DG 16:1_16:1

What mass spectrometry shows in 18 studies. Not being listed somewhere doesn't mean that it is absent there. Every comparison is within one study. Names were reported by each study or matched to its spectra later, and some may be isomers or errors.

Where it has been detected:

liver (Mus musculus) [3 studies]
Abram cells (Canis lupus familiaris) [1 study]
Bliley cells (Canis lupus familiaris) [1 study]
CMT12 cells (Canis lupus familiaris) [1 study]
CMT27 cells (Canis lupus familiaris) [1 study]
Cindy-HSA cells (Canis lupus familiaris) [1 study]
D17 cells (Canis lupus familiaris) [1 study]
DH82 cells (Canis lupus familiaris) [1 study]
HMPOS cells (Canis lupus familiaris) [1 study]
Kinsey cells (Canis lupus familiaris) [1 study]
Nike cells (Canis lupus familiaris) [1 study]
OS24 cells (Canis lupus familiaris) [1 study]
OSA8 cells (Canis lupus familiaris) [1 study]
SB cells (Canis lupus familiaris) [1 study]
Tyler1 cells (Canis lupus familiaris) [1 study]
Tyler2 cells (Canis lupus familiaris) [1 study]
head (Drosophila melanogaster) [1 study]
HEK293 cells (Homo sapiens) [1 study]
tongue (Homo sapiens) [1 study]
bone (Homo sapiens) [1 study]
HCT116 spheroids (Homo sapiens) [1 study]
HT-29 spheroids (Homo sapiens) [1 study]
MCF-7 cells (Homo sapiens) [1 study]
T-47D cells (Homo sapiens) [1 study]
A549 cells (Homo sapiens) [1 study]
T3M4 cells (Homo sapiens) [1 study]
MIA PaCa-2 cells (Homo sapiens) [1 study]
adipocyte spheroids (Homo sapiens) [1 study]
ear skin (Mus musculus) [1 study]
bone marrow-derived macrophages (Mus musculus) [1 study]
liver tumor (Mus musculus) [1 study]
entorhinal cortex (Mus musculus) [1 study]
primary visual cortex (Mus musculus) [1 study]
perigonadal white adipose tissue (Mus musculus) [1 study]

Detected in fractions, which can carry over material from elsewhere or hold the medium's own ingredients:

SH-SY5Y cells, endolysosomes (Homo sapiens) [1 study]

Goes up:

TLR7 ligand (48 h) vs untreated, in bone marrow-derived macrophages from male C57BL/6J mice: quantified only in TLR7 (n=4)
TLR9 ligand (48 h) vs untreated, in bone marrow-derived macrophages from male C57BL/6J mice: quantified only in TLR9 (n=4)
TLR7 ligand (24 h) vs untreated, in bone marrow-derived macrophages differentiated in culture from C57BL/6J mice: 2.4x (n=4)
TLR9 ligand (24 h) vs untreated, in bone marrow-derived macrophages differentiated in culture from C57BL/6J mice: 2.4x (n=4)
TLR2 ligand (48 h) vs untreated, TRIF knockout, in bone marrow-derived macrophages from C57BL/6J mice: quantified only in TRIFKO TLR2 (n=4)
TLR2 ligand (48 h) vs untreated, in bone marrow-derived macrophages from C57BL/6J mice: 4.1x (n=4)
TLR7 ligand (48 h) vs untreated, in bone marrow-derived macrophages from C57BL/6J mice: 6.3x (n=4)
TLR9 ligand (48 h) vs untreated, in bone marrow-derived macrophages from C57BL/6J mice: 5.1x (n=4)
TLR4 ligand vs untreated, in bone marrow-derived macrophages from C57BL/6J mice, wild-type: 2x (n=4)
interferon-gamma vs untreated, in IFNAR knockout cells, in bone marrow-derived macrophages from C57BL/6J mice, IFNAR knockout: 2.1x (n=4)
TLR4 ligand vs untreated, in IFNAR knockout cells, in bone marrow-derived macrophages from C57BL/6J mice, IFNAR knockout: 2.6x (n=4)
TLR4 ligand plus interferon-gamma vs untreated, in IFNAR knockout cells, in bone marrow-derived macrophages from C57BL/6J mice, IFNAR knockout: 2.5x (n=4)
cerulenin (IC50, 48 h) vs control, in human HCT 116 colorectal cancer spheroids: 1.6x (n=5)
trans-fat diet vs control diet, 8 weeks, in liver of male C57BL/6 mice at 8 weeks of diet: 3.4x (n=6)
trans-fat diet vs control diet, 24 weeks, in liver of male C57BL/6 mice at 24 weeks of diet: 7.9x (n=6)
chronic 10% CCl4 vs olive oil control, in liver of adult male mice: 1.9x (n=6)
adipocyte-specific HSL knockout vs control, in perigonadal white adipose tissue of adult mice: 2.7x (n=4)

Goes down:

NRF2 Neh4,5 mutant vs luciferase construct, both with doxycycline, in human A549 lung cancer cells with doxycycline-inducible NRF2 shRNA and rescue construct: 1.6x (n=4)
giredestrant (1 nM, 7 days) vs DMSO, in human MCF-7 breast cancer cells: 2.1x (n=4)
palbociclib (200 nM, 7 days) vs DMSO, in human MCF-7 breast cancer cells: 2x (n=4)
giredestrant plus palbociclib (7 days) vs DMSO, in human MCF-7 breast cancer cells: 3.7x (n=4)
giredestrant plus palbociclib (7 days) vs DMSO, in human T-47D breast cancer cells: 2.1x (n=4)